**Bos taurus TMEM47 (Transmembrane protein 47)**

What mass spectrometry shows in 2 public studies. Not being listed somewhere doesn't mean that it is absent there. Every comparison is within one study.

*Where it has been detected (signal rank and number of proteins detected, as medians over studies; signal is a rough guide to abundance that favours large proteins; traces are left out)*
• kidney — #3500 of 5200 (1 study)

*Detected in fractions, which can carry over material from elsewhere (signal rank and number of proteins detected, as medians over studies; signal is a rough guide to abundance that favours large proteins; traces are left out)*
• lens cortex, insoluble fraction — #170 of 1200 (1 study)

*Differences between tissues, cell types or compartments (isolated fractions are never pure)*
• outer cortex region 1 vs outer cortex region 2 — insoluble fraction of lens cortex fiber cells from bovine lenses — 3.8× lower (n=4)